== Proteins in lesional skin tape strips from adults with atopic dermatitis before dupilumab (1 to 258 of 3358) ==

Eczematous skin of adults with moderate-to-severe atopic dermatitis was sampled by tape stripping before they began dupilumab. Dupilumab is a monoclonal antibody against the IL-4 receptor alpha chain that blocks IL-4 and IL-13 signalling.

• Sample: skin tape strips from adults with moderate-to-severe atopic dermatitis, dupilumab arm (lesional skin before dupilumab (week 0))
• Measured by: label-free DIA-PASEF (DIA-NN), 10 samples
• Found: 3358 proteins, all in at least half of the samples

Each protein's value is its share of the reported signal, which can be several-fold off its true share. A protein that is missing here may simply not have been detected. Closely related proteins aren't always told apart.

KRT14 (Keratin, type I cytoskeletal 14) [P02533]: 97000 ppm; KRT1 (Keratin, type II cytoskeletal 1) [P04264]: 40000 ppm; KRT5 (Keratin, type II cytoskeletal 5) [P13647]: 39000 ppm; KRT2 (Keratin, type II cytoskeletal 2 epidermal) [P35908]: 35000 ppm; KRT10 (Keratin, type I cytoskeletal 10) [P13645]: 33000 ppm; S100A7 (Protein S100-A7) [P31151]: 24000 ppm; ALB (Albumin) [P02768]: 18000 ppm; KRT6B (Keratin, type II cytoskeletal 6B) [P04259]: 14000 ppm; CSTA (Cystatin-A) [P01040]: 14000 ppm; CDSN (Corneodesmosin) [Q15517]: 13000 ppm; IGHG2 (Immunoglobulin heavy constant gamma 2) [P01859]: 13000 ppm; Immunoglobulin (Immunoglobulin gamma-1 heavy chain) [P0DOX5]: 13000 ppm; ACTB/ACTG1 (Actin, cytoplasmic 1) [P60709]: 12000 ppm; S100A8 (Protein S100-A8) [P05109]: 12000 ppm; DSP (Desmoplakin) [P15924]: 12000 ppm; SERPINB3 (Serpin B3) [P29508]: 9700 ppm.
KRT19 (Keratin, type I cytoskeletal 19) [P08727]: 9600 ppm; S100A9 (Protein S100-A9) [P06702]: 9100 ppm; KRT6A (Keratin, type II cytoskeletal 6A) [P02538]: 8300 ppm; KPRP (Keratinocyte proline-rich protein) [Q5T749]: 8200 ppm; JUP (Junction plakoglobin) [P14923]: 7800 ppm; RPS27A (Ubiquitin-ribosomal protein eS31 fusion protein) [P62979]: 6800 ppm; CTSD (Cathepsin D) [P07339]: 6800 ppm; KPLCE (Protein KPLCE) [Q5T750]: 6500 ppm; CASP14 (Caspase-14) [P31944]: 6500 ppm; BLMH (Bleomycin hydrolase) [Q13867]: 6400 ppm; DSG1 (Desmoglein-1) [Q02413]: 6300 ppm; CALML5 (Calmodulin-like protein 5) [Q9NZT1]: 6200 ppm; KRT16 (Keratin, type I cytoskeletal 16) [P08779]: 6100 ppm; DSC1 (Desmocollin-1) [Q08554]: 6100 ppm; DEFA1/DEFA3 (Neutrophil defensin 1) [P59665]: 5900 ppm; HBB (Hemoglobin subunit beta) [P68871]: 5500 ppm.
H4C1 (Histone H4) [P62805]: 5300 ppm; ANXA2 (Annexin A2) [P07355]: 5200 ppm; SPRR2D (Small proline-rich protein 2D) [P22532]: 5000 ppm; FABP5 (Fatty acid-binding protein 5) [Q01469]: 4800 ppm; KRT17 (Keratin, type I cytoskeletal 17) [Q04695]: 4700 ppm; PLEC (Plectin) [Q15149]: 4500 ppm; PKM (Pyruvate kinase PKM) [P14618]: 4200 ppm; PSAP (Prosaposin) [P07602]: 4200 ppm; AZGP1 (Zinc-alpha-2-glycoprotein) [P25311]: 4000 ppm; H2BC12/H2BC12L/H2BC5/… (Histone H2B type 1-K) [O60814]: 3900 ppm; TGM3 (Protein-glutamine gamma-glutamyltransferase E) [Q08188]: 3900 ppm; SPRR1B/SPRR1A (Cornifin-B) [P22528]: 3500 ppm; KRT77 (Keratin, type II cytoskeletal 1b) [Q7Z794]: 3400 ppm; KRT78 (Keratin, type II cytoskeletal 78) [Q8N1N4]: 3300 ppm; TXN (Thioredoxin) [P10599]: 3200 ppm; POF1B (Protein POF1B) [Q8WVV4]: 3000 ppm.
SERPINA12 (Serpin A12) [Q8IW75]: 2900 ppm; LGALS7 (Galectin-7) [P47929]: 2900 ppm; DCD (Dermcidin) [P81605]: 2800 ppm; PRDX1 (Peroxiredoxin-1) [Q06830]: 2800 ppm; IDE (Insulin-degrading enzyme) [P14735]: 2700 ppm; PPIA (Peptidyl-prolyl cis-trans isomerase A) [P62937]: 2600 ppm; HSPA8 (Heat shock cognate 71 kDa protein) [P11142]: 2600 ppm; SERPINB12 (Serpin B12) [Q96P63]: 2600 ppm; ENO1 (Alpha-enolase) [P06733]: 2600 ppm; SFN (14-3-3 protein sigma) [P31947]: 2500 ppm; APOA1 (Apolipoprotein A-I) [P02647]: 2400 ppm; CST6 (Cystatin-M) [Q15828]: 2400 ppm; FLG2 (Filaggrin-2) [Q5D862]: 2300 ppm; ASPRV1 (Retroviral-like aspartic protease 1) [Q53RT3]: 2300 ppm; PSAPL1 (Proactivator polypeptide-like 1) [Q6NUJ1]: 2200 ppm; PC (Pyruvate carboxylase, mitochondrial) [P11498]: 2200 ppm.
NCCRP1 (F-box only protein 50) [Q6ZVX7]: 2200 ppm; HERC4 (Probable E3 ubiquitin-protein ligase HERC4) [Q5GLZ8]: 2200 ppm; H2AC11/H2AC7/H2AC20/… (Histone H2A type 1) [P0C0S8]: 2100 ppm; SERPINB7 (Serpin B7) [O75635]: 2100 ppm; LMNA (Prelamin-A/C) [P02545]: 2100 ppm; GSDMA (Gasdermin-A) [Q96QA5]: 2100 ppm; DSC3 (Desmocollin-3) [Q14574]: 2100 ppm; S100A14 (Protein S100-A14) [Q9HCY8]: 2100 ppm; ARG1 (Arginase-1) [P05089]: 2100 ppm; GAPDH (Glyceraldehyde-3-phosphate dehydrogenase) [P04406]: 2000 ppm; TF (Serotransferrin) [P02787]: 2000 ppm; HBA1 (Hemoglobin subunit alpha) [P69905]: 2000 ppm; PRKDC (DNA-dependent protein kinase catalytic subunit) [P78527]: 1900 ppm; EEF1A1P5 (Putative elongation factor 1-alpha-like 3) [Q5VTE0]: 1900 ppm; CAT (Catalase) [P04040]: 1900 ppm; LDHA (L-lactate dehydrogenase A chain) [P00338]: 1900 ppm.
ASAH1 (Acid ceramidase) [Q13510]: 1800 ppm; RAB10 (Ras-related protein Rab-10) [P61026]: 1800 ppm; EPPK1 (Epiplakin) [P58107]: 1700 ppm; PKP1 (Plakophilin-1) [Q13835]: 1600 ppm; HSPA5 (Endoplasmic reticulum chaperone BiP) [P11021]: 1600 ppm; KRT80 (Keratin, type II cytoskeletal 80) [Q6KB66]: 1600 ppm; PIP (Prolactin-inducible protein) [P12273]: 1500 ppm; A2ML1 (Alpha-2-macroglobulin-like protein 1) [A8K2U0]: 1500 ppm; ALOX12B (Arachidonate 12-lipoxygenase, 12R-type) [O75342]: 1500 ppm; KLK7 (Kallikrein-7) [P49862]: 1500 ppm; TGM1 (Protein-glutamine gamma-glutamyltransferase K) [P22735]: 1500 ppm; TPM3 (Tropomyosin alpha-3 chain) [P06753]: 1400 ppm; LAMP2 (Lysosome-associated membrane glycoprotein 2) [P13473]: 1400 ppm; KRT15 (Keratin, type I cytoskeletal 15) [P19012]: 1400 ppm; HSPB1 (Heat shock protein beta-1) [P04792]: 1400 ppm; KRT23 (Keratin, type I cytoskeletal 23) [Q9C075]: 1400 ppm.
EEF2 (Elongation factor 2) [P13639]: 1300 ppm; IGHA1 (Immunoglobulin heavy constant alpha 1) [P01876]: 1300 ppm; SPRR2F (Small proline-rich protein 2F) [Q96RM1]: 1300 ppm; SOD1 (Superoxide dismutase [Cu-Zn]) [P00441]: 1300 ppm; PEBP1 (Phosphatidylethanolamine-binding protein 1) [P30086]: 1300 ppm; EZR (Ezrin) [P15311]: 1200 ppm; PRDX6 (Peroxiredoxin-6) [P30041]: 1200 ppm; CAPN1 (Calpain-1 catalytic subunit) [P07384]: 1200 ppm; AHNAK (Neuroblast differentiation-associated protein AHNAK) [Q09666]: 1200 ppm; VCP (Transitional endoplasmic reticulum ATPase) [P55072]: 1200 ppm; ALDOA (Fructose-bisphosphate aldolase A) [P04075]: 1200 ppm; KLK9 (Kallikrein-9) [Q9UKQ9]: 1200 ppm; FLNB (Filamin-B) [O75369]: 1200 ppm; EIF6 (Eukaryotic translation initiation factor 6) [P56537]: 1100 ppm; EVPL (Envoplakin) [Q92817]: 1100 ppm; PPL (Periplakin) [O60437]: 1100 ppm.
HSPA6 (Heat shock 70 kDa protein 6) [P17066]: 1100 ppm; IL36G (Interleukin-36 gamma) [Q9NZH8]: 1100 ppm; MIF (Macrophage migration inhibitory factor) [P14174]: 1100 ppm; CALML3 (Calmodulin-like protein 3) [P27482]: 1100 ppm; YWHAZ (14-3-3 protein zeta/delta) [P63104]: 1100 ppm; IGKV4-1 (Immunoglobulin kappa variable 4-1) [P06312]: 1100 ppm; TUBA1B (Tubulin alpha-1B chain) [P68363]: 1100 ppm; KRT72 (Keratin, type II cytoskeletal 72) [Q14CN4]: 1100 ppm; CFL1 (Cofilin-1) [P23528]: 1000 ppm; SBSN (Suprabasin) [Q6UWP8]: 1000 ppm; RPLP2 (Large ribosomal subunit protein P2) [P05387]: 1000 ppm; HSPA1A/HSPA1B (Heat shock 70 kDa protein 1A) [P0DMV8]: 1000 ppm; GGCT (Gamma-glutamylcyclotransferase) [O75223]: 1000 ppm; FLNA (Filamin-A) [P21333]: 980 ppm; TPI1 (Triosephosphate isomerase) [P60174]: 980 ppm; SERPINB5 (Serpin B5) [P36952]: 960 ppm.
ANXA1 (Annexin A1) [P04083]: 960 ppm; GGH (Gamma-glutamyl hydrolase) [Q92820]: 950 ppm; CSTB (Cystatin-B) [P04080]: 930 ppm; MPO (Myeloperoxidase) [P05164]: 930 ppm; PSMA1 (Proteasome subunit alpha type-1) [P25786]: 920 ppm; SLURP2 (Secreted Ly-6/uPAR domain-containing protein 2) [P0DP57]: 920 ppm; ACTN4 (Alpha-actinin-4) [O43707]: 920 ppm; GSN (Gelsolin) [P06396]: 920 ppm; PSMA7 (Proteasome subunit alpha type-7) [O14818]: 910 ppm; GM2A (Ganglioside GM2 activator) [P17900]: 900 ppm; CKMT1A (Creatine kinase U-type, mitochondrial) [P12532]: 890 ppm; LY6G6C (Lymphocyte antigen 6 complex locus protein G6c) [O95867]: 890 ppm; IGKV3-15 (Immunoglobulin kappa variable 3-15) [P01624]: 880 ppm; KRT6C (Keratin, type II cytoskeletal 6C) [P48668]: 880 ppm; MACF1 (Microtubule-actin cross-linking factor 1, isoforms 1/2/3/4/5) [Q9UPN3]: 870 ppm; HSP90AB1 (Heat shock protein HSP 90-beta) [P08238]: 870 ppm.
RACK1 (Small ribosomal subunit protein RACK1) [P63244]: 870 ppm; CPA4 (Carboxypeptidase A4) [Q9UI42]: 860 ppm; HEXB (Beta-hexosaminidase subunit beta) [P07686]: 860 ppm; A2M (Alpha-2-macroglobulin) [P01023]: 860 ppm; TUBB4B (Tubulin beta-4B chain) [P68371]: 860 ppm; SERPINA1 (Alpha-1-antitrypsin) [P01009]: 850 ppm; SYPL1 (Synaptophysin-like protein 1) [Q16563]: 850 ppm; TMED10 (Transmembrane emp24 domain-containing protein 10) [P49755]: 820 ppm; AGA (N(4)-(beta-N-acetylglucosaminyl)-L-asparaginase) [P20933]: 810 ppm; TYMP (Thymidine phosphorylase) [P19971]: 810 ppm; FGB (Fibrinogen beta chain) [P02675]: 800 ppm; CAPZA1 (F-actin-capping protein subunit alpha-1) [P52907]: 800 ppm; S100A2 (Protein S100-A2) [P29034]: 790 ppm; TUBA4A (Tubulin alpha-4A chain) [P68366]: 780 ppm; HAL (Histidine ammonia-lyase) [P42357]: 780 ppm; TALDO1 (Transaldolase) [P37837]: 780 ppm.
RAB5A (Ras-related protein Rab-5A) [P20339]: 760 ppm; GBA1 (Lysosomal acid glucosylceramidase) [P04062]: 760 ppm; LORICRIN (Loricrin) [P23490]: 760 ppm; PSMA6 (Proteasome subunit alpha type-6) [P60900]: 760 ppm; S100A10 (Protein S100-A10) [P60903]: 750 ppm; LCP1 (Plastin-2) [P13796]: 740 ppm; C4A (Complement C4-A) [P0C0L4]: 740 ppm; RAB14 (Ras-related protein Rab-14) [P61106]: 740 ppm; C3 (Complement C3) [P01024]: 720 ppm; TAGLN2 (Transgelin-2) [P37802]: 720 ppm; LGALS3 (Galectin-3) [P17931]: 710 ppm; MYH9 (Myosin-9) [P35579]: 710 ppm; FLG (Filaggrin) [P20930]: 710 ppm; VCL (Vinculin) [P18206]: 700 ppm; ANXA5 (Annexin A5) [P08758]: 700 ppm; ARF3/ARF1 (ADP-ribosylation factor 3) [P61204]: 690 ppm.
ALOXE3 (Hydroperoxide isomerase ALOXE3) [Q9BYJ1]: 680 ppm; PKP3 (Plakophilin-3) [Q9Y446]: 670 ppm; LARS1 (Leucine--tRNA ligase, cytoplasmic) [Q9P2J5]: 660 ppm; SERPINB2 (Plasminogen activator inhibitor 2) [P05120]: 650 ppm; CTSA (Lysosomal protective protein) [P10619]: 650 ppm; GSTP1 (Glutathione S-transferase P) [P09211]: 650 ppm; FGA (Fibrinogen alpha chain) [P02671]: 640 ppm; APOD (Apolipoprotein D) [P05090]: 640 ppm; SLC25A5 (ADP/ATP translocase 2) [P05141]: 640 ppm; LYZ (Lysozyme C) [P61626]: 630 ppm; TREX2 (Three prime repair exonuclease 2) [Q9BQ50]: 630 ppm; SDR9C7 (Short-chain dehydrogenase/reductase family 9C member 7) [Q8NEX9]: 630 ppm; MYCBP2 (E3 ubiquitin-protein ligase MYCBP2) [O75592]: 620 ppm; LTF (Lactotransferrin) [P02788]: 620 ppm; ARPC4 (Actin-related protein 2/3 complex subunit 4) [P59998]: 620 ppm; PNP (Purine nucleoside phosphorylase) [P00491]: 610 ppm.
USP7 (Ubiquitin carboxyl-terminal hydrolase 7) [Q93009]: 610 ppm; CTSB (Cathepsin B) [P07858]: 610 ppm; ANXA7 (Annexin A7) [P20073]: 610 ppm; FGG (Fibrinogen gamma chain) [P02679]: 600 ppm; RPS8 (Small ribosomal subunit protein eS8) [P62241]: 590 ppm; HP (Haptoglobin) [P00738]: 590 ppm; ECM1 (Extracellular matrix protein 1) [Q16610]: 590 ppm; CAP1 (Adenylyl cyclase-associated protein 1) [Q01518]: 590 ppm; UGP2 (UTP--glucose-1-phosphate uridylyltransferase) [Q16851]: 590 ppm; ANXA8L1 (Annexin A8-like protein 1) [Q5VT79]: 590 ppm; EIF4A1 (Eukaryotic initiation factor 4A-I) [P60842]: 580 ppm; SERPINB4 (Serpin B4) [P48594]: 580 ppm; IGKV3-20 (Immunoglobulin kappa variable 3-20) [P01619]: 570 ppm; PFN1 (Profilin-1) [P07737]: 570 ppm; PLBD1 (Phospholipase B-like 1) [Q6P4A8]: 570 ppm; AP2A1 (AP-2 complex subunit alpha-1) [O95782]: 570 ppm.
RPS3 (Small ribosomal subunit protein uS3) [P23396]: 550 ppm; ME1 (NADP-dependent malic enzyme) [P48163]: 550 ppm; S100A7A (Protein S100-A7A) [Q86SG5]: 540 ppm; IVL (Involucrin) [P07476]: 540 ppm; ACTR3 (Actin-related protein 3) [P61158]: 540 ppm; CALM1/CALM2/CALM3 (Calmodulin-1) [P0DP23]: 540 ppm; CHI3L1 (Chitinase-3-like protein 1) [P36222]: 530 ppm; RPS9 (Small ribosomal subunit protein uS4) [P46781]: 530 ppm; S100A16 (Protein S100-A16) [Q96FQ6]: 530 ppm; DDB1 (DNA damage-binding protein 1) [Q16531]: 530 ppm; MYL6 (Myosin light polypeptide 6) [P60660]: 520 ppm; LGALS3BP (Galectin-3-binding protein) [Q08380]: 520 ppm; RAB7A (Ras-related protein Rab-7a) [P51149]: 520 ppm; QPCT (Glutaminyl-peptide cyclotransferase) [Q16769]: 510 ppm; CREG1 (Protein CREG1) [O75629]: 510 ppm; KLK5 (Kallikrein-5) [Q9Y337]: 510 ppm.
NEU2 (Sialidase-2) [Q9Y3R4]: 510 ppm; VAT1 (Synaptic vesicle membrane protein VAT-1 homolog) [Q99536]: 510 ppm; CAPNS2 (Calpain small subunit 2) [Q96L46]: 490 ppm; DMKN (Dermokine) [Q6E0U4]: 490 ppm; HPX (Hemopexin) [P02790]: 490 ppm; ANXA4 (Annexin A4) [P09525]: 490 ppm; TUBB (Tubulin beta chain) [P07437]: 490 ppm; IGHM (Immunoglobulin heavy constant mu) [P01871]: 490 ppm; SERPINB8 (Serpin B8) [P50452]: 480 ppm; HSP90B1 (Endoplasmin) [P14625]: 480 ppm; KLK8 (Kallikrein-8) [O60259]: 480 ppm; DYNC1H1 (Cytoplasmic dynein 1 heavy chain 1) [Q14204]: 470 ppm; DBI (Acyl-CoA-binding protein) [P07108]: 470 ppm; GDI2 (Rab GDP dissociation inhibitor beta) [P50395]: 470 ppm; UBE2D3 (Ubiquitin-conjugating enzyme E2 D3) [P61077]: 460 ppm; DCXR (L-xylulose reductase) [Q7Z4W1]: 450 ppm.
PSMA4 (Proteasome subunit alpha type-4) [P25789]: 450 ppm; IL36RN (Interleukin-36 receptor antagonist protein) [Q9UBH0]: 450 ppm; MGST2 (Microsomal glutathione S-transferase 2) [Q99735]: 440 ppm; ACTR2 (Actin-related protein 2) [P61160]: 440 ppm; RNH1 (Ribonuclease inhibitor) [P13489]: 440 ppm; PSMB2 (Proteasome subunit beta type-2) [P49721]: 440 ppm; ENO3 (Beta-enolase) [P13929]: 440 ppm; NPEPPS (Puromycin-sensitive aminopeptidase) [P55786]: 440 ppm; KLK10 (Kallikrein-10) [O43240]: 430 ppm; HSP90AA1 (Heat shock protein HSP 90-alpha) [P07900]: 430 ppm; TECR (Very-long-chain enoyl-CoA reductase) [Q9NZ01]: 430 ppm; ATP5F1B (ATP synthase F(1) complex subunit beta, mitochondrial) [P06576]: 430 ppm; MDH1 (Malate dehydrogenase, cytoplasmic) [P40925]: 430 ppm; ATP5F1A (ATP synthase F(1) complex subunit alpha, mitochondrial) [P25705]: 430 ppm; LYPLA1 (Acyl-protein thioesterase 1) [O75608]: 430 ppm; RPL12 (Large ribosomal subunit protein uL11) [P30050]: 430 ppm.
CAPZB (F-actin-capping protein subunit beta) [P47756]: 420 ppm; NUDT5 (ADP-sugar pyrophosphatase) [Q9UKK9]: 420 ppm.

Basal and suprabasal keratins dominate, with psoriasin (S100A7), calgranulins A and B, and keratins 6, 16 and 17 reflecting an inflamed, hyperproliferative epidermis. Albumin, immunoglobulins and hemoglobin beta point to serum and blood reaching the surface of the lesions.